# NUAK family SNF1-like kinase 2 (NUAK2) in Homo sapiens

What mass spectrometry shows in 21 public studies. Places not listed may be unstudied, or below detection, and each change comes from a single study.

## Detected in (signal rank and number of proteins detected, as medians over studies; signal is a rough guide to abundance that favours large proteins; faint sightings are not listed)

- iPSC-derived midbrain progenitor cells; #650 of 6700 (1 study)
- IMR-32 cells; #680 of 3200 (1 study)
- ovarian tumor; #4800 of 7300 (1 study)
- OCI-Ly1 cells; #5400 of 7900 (1 study)

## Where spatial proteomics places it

- nucleus; NCI-H727 cells

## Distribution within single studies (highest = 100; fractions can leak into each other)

- BT-549 cells 100, HCC1187 cells 93, SK-BR-3 cells 70, LCC2 cells 63, down to HCC1954 cells 47
- MN-60 cells 100, Kasumi-2 cells 15, COG-LL-402h cells 13, ALL-SIL cells 10, down to PF-382 cells 6

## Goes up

- bleomycin (60 ug/mL, 72 h) vs DMSO control [human A549 lung adenocarcinoma cells]: 2.2x (n=5)
- WEHI-092 (10 µM, 6 h) vs DMSO [human DLD-1 colorectal cancer cells]: 1.5x (n=5)
- WEHI-092 (6 h) vs DMSO [human DLD-1 colorectal adenocarcinoma cells]: 1.5x (n=5)
- embryoid body differentiation vs undifferentiated stem cells [embryoid bodies differentiated from human H9 embryonic stem cells vs human H9 embryonic stem cells]: 2.4x (n=3)
- Sendai virus infection vs uninfected [subcellular fractions of human fibroblast cells]: 3.5x (n=3)
- gefitinib-resistant HCC827/GR vs parental HCC827 [human HCC827 lung adenocarcinoma cells]: quantified only in GR resistant (n=3)
- DMAG-17 (3 days) vs untreated [proliferative early-passage human IMR90 lung fibroblasts]: 2.1x (n=3)
- 8 uM Bortezomib (4 h) vs untreated, proliferative cells [human IMR90 lung fibroblasts]: 2.3x (n=4)
- 8 uM Bortezomib (4 h) vs untreated, senescent cells [human IMR90 lung fibroblasts]: 2.2x (n=4)
- day 4 of differentiation vs day 0 iPSCs [human Ff-I01 iPSCs differentiated into hepatocyte-like cells in 2D culture]: 1.9x (n=2)
- day 11 of differentiation vs day 0 iPSCs [human Ff-I01 iPSCs differentiated into hepatocyte-like cells in 2D culture]: 3x (n=3)
- PRLX-93936 (500 nM, 6 h) vs DMSO [human PANC-1 pancreatic cancer cells]: 2.8x (n=2)

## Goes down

- erdafitinib-resistant vs parental [human JMSU1 bladder cancer cells]: 1.7x (n=3)
- WEHI-092 (6 h) vs DMSO [human MDA-MB-231 breast cancer cells]: quantified only in control 6 h (n=5)
- hypoxia vs normoxia, both at pH 6.4 [human SW1222 colorectal cancer cells]: 2.4x (n=3)

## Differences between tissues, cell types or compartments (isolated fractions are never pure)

- nucleus vs whole cell input [human neural stem cells]: 1.8x higher (n=4)

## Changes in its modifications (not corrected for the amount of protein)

- S416 phosphorylation (Q9H093): doxycycline-induced KRAS G12D vs vehicle [human iPSC-derived alveolar epithelial type 2 cells carrying doxycycline-inducible KRAS G12D]: 1.3x lower (n=4)
- S430 phosphorylation (Q9H093): doxycycline-induced KRAS G12D vs vehicle [human iPSC-derived alveolar epithelial type 2 cells carrying doxycycline-inducible KRAS G12D]: 1.3x lower (n=4)
- S435 phosphorylation (Q9H093): 10% serum (10 min) vs untreated [human cardiac myocytes (HCM) in culture]: 2x lower (n=4)
- S435 phosphorylation (Q9H093): vvDD-IL2 vaccinia virus infection vs mock [human PANC-1 pancreatic carcinoma cells]: 1.4x lower (n=4)
- S523 phosphorylation (Q9H093): 10% serum (10 min) vs untreated [human cardiac myocytes (HCM) in culture]: 3.4x lower (n=4)
- S523 phosphorylation (Q9H093): 10% serum (10 min) vs untreated [human ML-1 cells]: 3.8x lower (n=4)
- S573 phosphorylation (Q9H093): 10% serum (10 min) vs untreated [human DLD-1 cells]: 3.2x lower (n=4)